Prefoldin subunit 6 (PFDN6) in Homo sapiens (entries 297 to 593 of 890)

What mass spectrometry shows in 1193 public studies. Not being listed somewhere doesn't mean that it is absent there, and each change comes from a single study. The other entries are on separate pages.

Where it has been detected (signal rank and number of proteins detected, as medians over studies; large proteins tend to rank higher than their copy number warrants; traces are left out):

* A549-ACE2 cells (Homo sapiens with Severe acute respiratory syndrome coronavirus 2) — rank 1400 of 5400 (2 studies, 1200 to 1500)
* breast cell lines — rank 900 of 2300 (1 study)
* WPMY-1 cells — rank 1000 of 3100 (1 study)
* Caki-1 cells — rank 980 of 2800 (2 studies, 910 to 1100)
* striatum — rank 540 of 840 (1 study)
* hematopoietic stem cells — rank 1100 of 3500 (1 study)
* LM3 cells — rank 1400 of 5300 (1 study)
* A549-ACE2 cells — rank 1400 of 5400 (2 studies, 1200 to 1500)
* MDA-MB-231-LM2 cells — rank 1400 of 5600 (1 study)
* colorectal cancer organoids — rank 1500 of 6200 (3 studies, 850 to 1600)
* glioblastoma tumor — rank 1100 of 3100 (1 study)
* Caki-2 cells — rank 1100 of 3300 (1 study)
* tumor interstitial fluid — rank 900 of 2200 (1 study)
* SUP-T1 cells — rank 990 of 2700 (2 studies, 640 to 1300)
* MIA PaCa-2 cells — rank 1400 of 5200 (12 studies, middle half 1100 to 2100)
* left ventricle — rank 1400 of 5000 (5 studies, 920 to 2300)
* gingival fibroblasts (Homo sapiens with Human alphaherpesvirus 1) — rank 1400 of 5200 (1 study)
* SK-N-BE(2) cells (Homo sapiens with Human alphaherpesvirus 3) — rank 1400 of 5600 (1 study)
* GP2d cells — rank 1500 of 6200 (1 study)
* synovial fibroblasts — rank 1200 of 4100 (2 studies, 580 to 1900)
* SW620 cells — rank 1400 of 5200 (4 studies, 1000 to 2000)
* pluripotent stem cell-derived neurons — rank 1200 of 4100 (1 study)
* OCI-Ly1 cells — rank 1700 of 7900 (1 study)
* skull bone marrow — rank 1300 of 4300 (1 study)
* ECRF24 cells — rank 1100 of 3300 (1 study)
* HBEC3-KT cells — rank 1300 of 4600 (1 study)
* coronary artery smooth muscle cells — rank 1200 of 3600 (2 studies, 1100 to 1200)
* A-498 cells — rank 1400 of 5300 (2 studies, 1300 to 1500)
* HPDE cells — rank 980 of 2500 (1 study)
* C1R cells — rank 920 of 2200 (1 study)
* KMS-34 cells — rank 1300 of 4700 (1 study)
* myoblasts — rank 1100 of 3400 (1 study)
* HFF-1 cells (Homo sapiens with Human betaherpesvirus 5) — rank 1400 of 5100 (1 study)
* trophectoderm-like cells — rank 1800 of 8600 (1 study)
* interventricular septum — rank 1400 of 5400 (1 study)
* MCF10A cells — rank 1300 of 4500 (10 studies, middle half 970 to 1800)
* Ewing sarcoma xenograft tumors (Homo sapiens with Mus musculus) — rank 1500 of 5600 (1 study)
* colon goblet cells — rank 1600 of 6800 (1 study)
* myoblasts (Homo sapiens with Zika virus) — rank 1100 of 3300 (1 study)
* left atrium — rank 1400 of 5300 (1 study)
* ERα-CALUX cells — rank 1400 of 4700 (1 study)
* medulloblastoma tumor — rank 1800 of 8300 (1 study)
* THP-1 cells (Homo sapiens with Semliki Forest virus) — rank 1400 of 4900 (1 study)
* tear fluid and conjunctival cells — rank 660 of 1100 (1 study)
* prostate cancer cells — rank 1700 of 7100 (3 studies, 920 to 3200)
* BJ-5ta cells — rank 1600 of 6400 (1 study)
* ML-2 cells — rank 1500 of 5800 (1 study)
* SK-HEP-1 cells — rank 1200 of 3600 (1 study)
* spinal cord — rank 570 of 820 (1 study)
* A549-hACE2 cells (Homo sapiens with Severe acute respiratory syndrome coronavirus 2) — rank 1600 of 6700 (1 study)
* NIH:OVCAR-3 cells — rank 1400 of 4900 (1 study)
* tumor pericytes — rank 1500 of 5600 (1 study)
* SK-N-SH cells (Homo sapiens with Japanese encephalitis virus) — rank 1100 of 3200 (1 study)
* SK-MEL-239 cells — rank 1400 of 4700 (1 study)
* mural thrombus — rank 840 of 1700 (1 study)
* OE33 cells — rank 1400 of 4600 (2 studies, 1000 to 1700)
* lung microvascular endothelial cells — rank 1400 of 4600 (1 study)
* adipose-derived stem cells — rank 1100 of 3100 (1 study)
* cartilage chondrocytes — rank 1100 of 3100 (1 study)
* skin fibroblasts — rank 1400 of 4400 (7 studies, 910 to 1700)
* articular chondrocytes — rank 1700 of 7200 (1 study)
* dermal lymphatic endothelial cells — rank 1400 of 4600 (1 study)
* Huh-7 Lunet cells — rank 1100 of 2700 (1 study)
* A549 cells (Homo sapiens with Influenza A virus) — rank 1700 of 7100 (4 studies, 930 to 3300)
* SK-N-SH cells (Homo sapiens with West Nile virus) — rank 1200 of 3200 (1 study)
* SK-N-SH cells — rank 1200 of 3300 (1 study)
* Hs68 cells — rank 700 of 1200 (1 study)
* MRC-5 cells (Homo sapiens with Simian adenovirus Y25 with Severe acute respiratory syndrome coronavirus 2) — rank 1600 of 5900 (1 study)
* adrenal gland — rank 1600 of 6300 (3 studies, 1300 to 2300)
* tear fluid — rank 1100 of 3100 (4 studies, 940 to 1300)
* epithelial cells — rank 1100 of 2900 (1 study)
* iPSC-derived cardiac cells — rank 1700 of 6800 (1 study)
* DKFZ-BT66 cells — rank 1600 of 5700 (1 study)
* MEL202 R625G-DEG cells — rank 1800 of 7900 (1 study)
* DKFZ-BT40 cells — rank 1600 of 5600 (1 study)
* fibroblasts (Homo sapiens with human cytomegalovirus) — rank 1700 of 6600 (1 study)
* right atrial appendage — rank 1300 of 3900 (1 study)
* memory T cells — rank 1600 of 5500 (1 study)
* HK-2 cells — rank 1400 of 4600 (2 studies, 920 to 1900)
* meibomian gland carcinoma cells — rank 1300 of 3800 (1 study)
* ovarian clear cell carcinoma cells — rank 1600 of 6100 (1 study)
* A549-hACE2 cells — rank 1700 of 6700 (1 study)
* SW480 and SW620 cells — rank 1300 of 3700 (1 study)
* SiHa cells (Homo sapiens with Human papillomavirus type 16) — rank 1300 of 3900 (1 study)
* breast — rank 1700 of 6600 (2 studies, 1600 to 1800)
* soleus muscle — rank 1600 of 5800 (1 study)
* ARPE-19 cells — rank 1700 of 6600 (2 studies, 800 to 2600)
* H226 cells — rank 1200 of 3100 (1 study)
* liver sinusoidal endothelial cells — rank 1800 of 6800 (1 study)
* pancreatic cancer cells — rank 1800 of 7000 (2 studies, 660 to 2900)
* T cells — rank 1200 of 3300 (4 studies, 840 to 1700)
* motor cortex — rank 1200 of 3000 (1 study)
* cancer-associated fibroblasts — rank 1700 of 6700 (2 studies, 1300 to 2200)
* LN-18 cells — rank 1000 of 2300 (1 study)
* subcutaneous adipose tissue — rank 1300 of 3900 (3 studies, 970 to 2000)
* A431/CCKBR cells — rank 1300 of 3500 (1 study)
* cerebral cortex — rank 1300 of 3700 (5 studies, 600 to 2300)
* BT40 cells — rank 1500 of 4600 (1 study)
* A549-ACE2 cells (Homo sapiens with Severe acute respiratory syndrome-related coronavirus) — rank 1600 of 5700 (1 study)
* pelvis bone marrow — rank 1600 of 5500 (1 study)
* Caco-2 cells (Homo sapiens with Severe acute respiratory syndrome coronavirus 2) — rank 1500 of 5100 (4 studies, 1300 to 4000)
* SUIT-2 cells — rank 1000 of 2300 (2 studies, 910 to 1200)
* trophoblast stem cells — rank 1600 of 5200 (2 studies, 930 to 2200)
* SCaBER cells — rank 1600 of 5400 (1 study)
* cortical organoids — rank 1500 of 4900 (4 studies, 700 to 2600)
* cardiac organoids — rank 1600 of 5200 (2 studies, 1400 to 1800)
* jejunal enterocytes — rank 1700 of 6200 (1 study)
* HFF-1 cells (Homo sapiens with Monkeypox virus) — rank 1200 of 3000 (1 study)
* HFFF-TERT fibroblasts (Homo sapiens with Vaccinia virus) — rank 1800 of 6900 (2 studies, 1500 to 2100)
* HFFF-TERT fibroblasts — rank 1800 of 6900 (2 studies, 1500 to 2100)
* iPSC-derived podocytes — rank 1300 of 3400 (1 study)
* naive T cells — rank 1600 of 5400 (1 study)
* placenta — rank 1100 of 2500 (1 study)
* exocrine pancreas — rank 1700 of 5800 (2 studies, 1600 to 1800)
* bone marrow plasma cells — rank 1500 of 4900 (2 studies, 710 to 2400)
* hippocampus — rank 1400 of 4100 (3 studies, 1100 to 1500)
* DU145 cells — rank 1700 of 6200 (2 studies, 1200 to 2300)
* pancreatic duct-like organoids — rank 1600 of 5200 (2 studies, 1100 to 2100)
* frontal cortex — rank 1300 of 3500 (6 studies, 660 to 2200)
* bladder cancer cell lines — rank 1500 of 4900 (1 study)
* MelJuSo cells — rank 1600 of 5000 (2 studies, 1500 to 1600)
* KURAMOCHI cells — rank 1600 of 5100 (1 study)
* BT-474 cells — rank 1700 of 5800 (4 studies, 680 to 3100)
* lung — rank 1600 of 5300 (6 studies, 1000 to 2200)
* heart — rank 1200 of 3100 (4 studies, 700 to 2700)
* IGROV1 cells — rank 1600 of 5200 (1 study)
* PNT1A cells — rank 1600 of 5300 (1 study)
* enteroids — rank 1800 of 6300 (1 study)
* HCA2 fibroblasts — rank 1000 of 2000 (1 study)
* HFFF2 cells (Homo sapiens with Human betaherpesvirus 5) — rank 1900 of 6800 (1 study)
* pluripotent stem cells — rank 1700 of 5600 (1 study)
* KYSE-270 cells — rank 2100 of 8300 (1 study)
* H4 cells — rank 1600 of 5100 (1 study)
* CFPAC-1 cells — rank 1100 of 2200 (2 studies, 1000 to 1100)
* left ventricle myocardium — rank 1200 of 2800 (1 study)
* skeletal muscle — rank 1200 of 2700 (11 studies, middle half 1000 to 1800)
* umbilical cord blood — rank 1100 of 2200 (1 study)
* differentiated SH-SY5Y cells — rank 840 of 1300 (1 study)
* LNCaP cells — rank 1800 of 6100 (6 studies, 520 to 3400)
* jejunal mucosa — rank 1800 of 6400 (1 study)
* high-grade glioma — rank 1400 of 3500 (2 studies, 1200 to 1500)
* bronchial epithelial cells (Homo sapiens with Severe acute respiratory syndrome-related coronavirus) — rank 1700 of 5400 (1 study)
* SaOS-2 cells — rank 1700 of 5400 (2 studies, 1500 to 1900)
* 2102Ep cells — rank 1300 of 3200 (1 study)
* cerebral organoids — rank 1800 of 5700 (8 studies, middle half 1500 to 1900)
* H1944 cells — rank 1200 of 2700 (1 study)
* transplanted colon organoids — rank 1600 of 4700 (1 study)
* monocyte-derived mature dendritic cells (Homo sapiens with Human alphaherpesvirus 2) — rank 1400 of 3900 (1 study)
* ABC-1 cells — rank 1300 of 3300 (1 study)
* C-33 A cells — rank 860 of 1400 (1 study)
* HEK293T cells (Homo sapiens with Severe acute respiratory syndrome coronavirus 2) — rank 1700 of 5200 (1 study)
* blood platelets — rank 1300 of 3200 (3 studies, 1200 to 2400)
* ocular surface — rank 940 of 1600 (1 study)
* CD8+ CAR-T cells — rank 1900 of 6400 (1 study)
* bone marrow leukemic blasts — rank 1100 of 2200 (1 study)
* iPSC-derived macrophages — rank 1700 of 5300 (3 studies, 1400 to 2000)
* bronchial epithelial cells (Homo sapiens with Severe acute respiratory syndrome coronavirus 2) — rank 1700 of 5400 (1 study)
* iPSC-derived astrocytes (Homo sapiens with JC polyomavirus) — rank 2100 of 7600 (1 study)
* pancreatic islets — rank 1700 of 5200 (2 studies, 1500 to 1900)
* WM-266-4 cells — rank 1200 of 2500 (1 study)
* pancreatic neuroendocrine neoplasm — rank 2000 of 7000 (1 study)
* LGG275 astrocytoma cells — rank 1700 of 5300 (1 study)
* kidney tubular epithelial cells — rank 2300 of 9200 (1 study)
* CD4+CCR6+ T cells — rank 1700 of 5000 (1 study)
* NBL-S cells — rank 1500 of 3900 (1 study)
* MKN45 cells — rank 1200 of 2400 (1 study)
* infrarenal aorta — rank 1200 of 2300 (1 study)
* THP-1 macrophages (Homo sapiens with Vaccinia virus) — rank 2000 of 7200 (1 study)
* Capan-2 cells — rank 1200 of 2400 (3 studies, 1100 to 1400)
* meninges — rank 1300 of 3100 (1 study)
* A673 cells — rank 1900 of 6300 (1 study)
* cerebellar cortex — rank 930 of 1500 (1 study)
* ACHN cells — rank 1400 of 3400 (1 study)
* Patu-T cells — rank 1300 of 2800 (1 study)
* C3A cells — rank 1400 of 3400 (1 study)
* AGS cells — rank 1800 of 5300 (3 studies, 1700 to 2100)
* amygdala — rank 1000 of 1700 (1 study)
* bronchial epithelial cells — rank 1700 of 4600 (2 studies, 1500 to 1800)
* embryoid bodies — rank 2100 of 7200 (1 study)
* amniotic fluid cells — rank 1300 of 2700 (1 study)
* monocyte-derived mature dendritic cells — rank 1500 of 3900 (1 study)
* BT-549 cells — rank 1900 of 5900 (4 studies, 1100 to 3000)
* patient-derived glioblastoma cells — rank 1600 of 4100 (1 study)
* brain — rank 1700 of 4700 (5 studies, 1200 to 2700)
* TEX cells — rank 2000 of 6800 (1 study)
* cultured breast cell line — rank 2100 of 6900 (1 study)
* MFM223 and MDA-MB-231 cells — rank 2100 of 6900 (1 study)
* oral squamous cell carcinoma — rank 1700 of 4600 (1 study)
* monocyte-derived macrophages — rank 1900 of 5800 (3 studies, 1100 to 2200)
* brown adipocytes — rank 1400 of 3100 (1 study)
* occipital cortex — rank 1500 of 3800 (1 study)
* HFFF-TERT fibroblasts (Homo sapiens with Human betaherpesvirus 5) — rank 2100 of 7000 (2 studies, 1900 to 2300)
* granulosa cells — rank 1600 of 4000 (4 studies, 1300 to 2400)
* astrocytes — rank 1400 of 3200 (2 studies)
* mesangial cells — rank 2100 of 6800 (1 study)
* SNU-423 cells — rank 2000 of 6600 (1 study)
* esophageal epithelium — rank 1300 of 2500 (1 study)
* pancreas — rank 1700 of 4500 (5 studies, 1600 to 2300)
* HFE145 cells — rank 1200 of 2400 (1 study)
* colon submucosa/wall — rank 1400 of 3000 (1 study)
* mature monocyte-derived dendritic cells (Homo sapiens with human herpesvirus 1) — rank 1600 of 3800 (1 study)
* monocyte-derived mature dendritic cells (Homo sapiens with Human alphaherpesvirus 1) — rank 1600 of 3900 (1 study)
* white matter — rank 1400 of 3100 (4 studies, 920 to 1800)
* CaOV3 cells — rank 1800 of 5000 (1 study)
* monocytes — rank 1500 of 3400 (2 studies, 1200 to 1700)
* skeletal muscle fibers — rank 1200 of 2300 (6 studies, 580 to 1800)
* HFFF2 cells — rank 2100 of 6700 (1 study)
* middle temporal gyrus — rank 1500 of 3200 (1 study)
* LS180 cells — rank 2700 of 11000 (1 study)
* visceral adipose tissue — rank 1000 of 1600 (1 study)
* hepatic stellate cells — rank 2100 of 6400 (1 study)
* pancreatic ductal adenocarcinoma cells — rank 980 of 1400 (1 study)
* H4 neuroglioma cells — rank 1500 of 3500 (1 study)
* mature monocyte-derived dendritic cells — rank 1600 of 3800 (1 study)
* 1321N1 cells — rank 2700 of 11000 (1 study)
* tonsil — rank 1800 of 5000 (1 study)
* SW48 cells — rank 1500 of 3400 (1 study)
* mature monocyte-derived dendritic cells (Homo sapiens with human herpesvirus 2) — rank 1600 of 3800 (1 study)
* temporal lobe — rank 1600 of 3800 (1 study)
* urothelial tumor cells — rank 1600 of 3700 (1 study)
* BxPC-3 cells — rank 1500 of 3300 (3 studies, 990 to 1500)
* CCRF-CEM cells — rank 1600 of 3600 (1 study)
* platelets — rank 1600 of 3500 (5 studies, 870 to 2300)
* SK-MEL-147 cells — rank 2400 of 8000 (1 study)
* HPB-ALL cells — rank 1500 of 3200 (1 study)
* colon — rank 1800 of 4400 (5 studies, 1500 to 2000)
* HPAC cells — rank 1200 of 2200 (2 studies, 1200 to 1300)
* QH cells — rank 1600 of 3500 (1 study)
* NLF cells — rank 1600 of 3600 (1 study)
* adipose tissue mast cells — rank 1500 of 3000 (1 study)
* BEAS-2B cells — rank 1900 of 5100 (2 studies, 1300 to 2600)
* medulla oblongata — rank 1400 of 2900 (1 study)
* BE(2)-C cells — rank 2000 of 5400 (2 studies, 1000 to 2900)
* bone marrow mesenchymal stem cells — rank 1800 of 4400 (2 studies, 1200 to 2300)
* Merkel cell carcinoma xenograft tumor (Homo sapiens with Mus musculus) — rank 2800 of 11000 (1 study)
* iris — rank 1400 of 2800 (1 study)
* Expi293F cells — rank 1600 of 3400 (1 study)
* CD34+ bone marrow cells — rank 1700 of 4100 (1 study)
* amnion — rank 1200 of 2100 (1 study)
* colorectal tumor — rank 1700 of 4000 (5 studies, 1300 to 2000)
* LOUCY cells — rank 1600 of 3600 (1 study)
* HK-2 cells (Homo sapiens with Severe acute respiratory syndrome coronavirus 2) — rank 1800 of 4300 (1 study)
* BLM cells — rank 2400 of 7700 (1 study)
* HSC-6 cells — rank 1500 of 3200 (1 study)
* premotor cortex — rank 1700 of 3700 (1 study)
* iPSC-derived neurons — rank 2400 of 7400 (4 studies, 730 to 4700)
* anterior lens capsule — rank 2000 of 5500 (1 study)
* valve interstitial cells — rank 2400 of 7600 (1 study)
* A549 cells (Homo sapiens with Human adenovirus C serotype 5) — rank 2100 of 5600 (1 study)
* KBM-7 cells — rank 2400 of 7500 (1 study)
* podocytes — rank 1400 of 2400 (1 study)
* osteosarcoma cells — rank 2300 of 7100 (1 study)
* bone marrow mesenchymal stromal cells — rank 1900 of 4800 (2 studies, 1800 to 2100)
* HSMM-C3 cells — rank 1800 of 4100 (1 study)
* trigeminal ganglion — rank 1300 of 2300 (1 study)
* skin mast cells — rank 1500 of 2900 (1 study)
* OV81.2 cells — rank 2400 of 7200 (1 study)
* skin-derived mast cells — rank 1800 of 4100 (1 study)
* IMR-90 cells — rank 2400 of 7500 (1 study)
* sensorimotor cortex — rank 1600 of 3200 (1 study)
* fibroblasts — rank 2300 of 6800 (5 studies, 1400 to 2600)
* urothelial tumoroids — rank 1700 of 3800 (1 study)
* CD8+ T cells — rank 1500 of 2900 (1 study)
* cerebellum — rank 1700 of 3800 (3 studies, 1300 to 2600)
* thymus — rank 1600 of 3100 (1 study)
* Hs 578T cells — rank 2100 of 5800 (1 study)
* MDA-MB-468 cells — rank 2100 of 5600 (5 studies, 1400 to 3100)
* Huh7 cells (Homo sapiens with SARS coronavirus) — rank 2300 of 6500 (1 study)
* breast tumor — rank 1600 of 3200 (7 studies, 760 to 2000)
* intestinal epithelial cell monolayers — rank 2100 of 5500 (1 study)
* peripheral blood mononuclear cells — rank 2200 of 6100 (4 studies, 950 to 3200)
* skeletal muscle myotubes — rank 1700 of 3600 (1 study)
* Hep3B2.1-7 cells — rank 2300 of 6600 (1 study)
* carotid atherosclerotic plaque — rank 1900 of 4400 (1 study)
* lymphoblastoid cells — rank 1700 of 3600 (2 studies, 1300 to 2100)
* OECM-1 cells — rank 2300 of 6700 (1 study)
* circulating osteoprogenitor cells — rank 1500 of 2900 (1 study)
* cervical squamous cell carcinoma cells — rank 2300 of 6300 (1 study)
* SU.86.86 cells — rank 2600 of 7900 (1 study)
* paraganglioma — rank 1700 of 3500 (1 study)
* AC16 cells (Homo sapiens with Severe acute respiratory syndrome coronavirus 2) — rank 1900 of 4400 (1 study)
* left atrial appendage — rank 1400 of 2200 (1 study)
* pheochromocytoma cells — rank 1800 of 3600 (1 study)
* epidermis — rank 1500 of 2600 (1 study)
* Tig120 fibroblasts — rank 1700 of 3500 (1 study)
* SK-MEL-28 cells — rank 2400 of 7000 (2 studies, 2100 to 2800)
* esophagus — rank 2000 of 4600 (4 studies, 1400 to 2800)
* NCI-H1568 cells — rank 2500 of 7200 (1 study)
* KM12SM cells — rank 2400 of 6700 (1 study)
* pancreatic tumor epithelium — rank 1700 of 3200 (1 study)
* olfactory neuroepithelial cells — rank 1600 of 2900 (1 study)
* skin — rank 1800 of 3600 (8 studies, middle half 1600 to 2200)
* AML blasts — rank 2100 of 5000 (1 study)
* pancreatic tumor stroma — rank 1300 of 1900 (1 study)
* PEO1 cells — rank 2400 of 6300 (1 study)
* lung tumor — rank 2100 of 4700 (3 studies, 1900 to 2300)
* SW1463 cells — rank 2800 of 8600 (1 study)